Title: Trpc3 (Short transient receptor potential channel 3) in Mus musculus

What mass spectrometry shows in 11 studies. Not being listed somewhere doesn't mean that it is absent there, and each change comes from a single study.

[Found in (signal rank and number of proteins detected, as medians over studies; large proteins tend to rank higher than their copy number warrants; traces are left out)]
- osteoclasts | #1500 of 3400 (1 study)
- cerebellum | #3800 of 6700 (4 studies, 2800 to 4400)
- striatum | #5200 of 8800 (1 study)
- brain | #6400 of 9700 (2 studies, 6200 to 6500)

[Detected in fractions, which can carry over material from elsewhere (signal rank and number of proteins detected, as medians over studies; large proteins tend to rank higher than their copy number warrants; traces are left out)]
- dermal microvascular endothelial cells, extracellular vesicles | #990 of 3300 (1 study)

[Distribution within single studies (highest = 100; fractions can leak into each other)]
- cerebellum 100, striatum 17, septum 15, tectum 11, down to olfactory bulb 9

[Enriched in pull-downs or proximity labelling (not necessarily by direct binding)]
- biotin-labeled proteins enriched from mouse cerebellum after in vivo photo-proximity labeling with GRID2 nanobody Nb381-DBF and labeling reagent 3 (Hyd-PEG4-dBt); light irradiation (100 mA) vs no light: 2.3× (n=2)
- biotin-phenol proximity-labeled streptavidin pull-downs from AAV-infected primary mouse cortical neurons; APEX2-CDK3 proximity labeling vs control AAV: quantified only in APEX2-CDK3 (n=3)

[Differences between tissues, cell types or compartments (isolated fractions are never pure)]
- Mus musculus; cerebellum vs frontal cortex: 7.9× higher (n=8)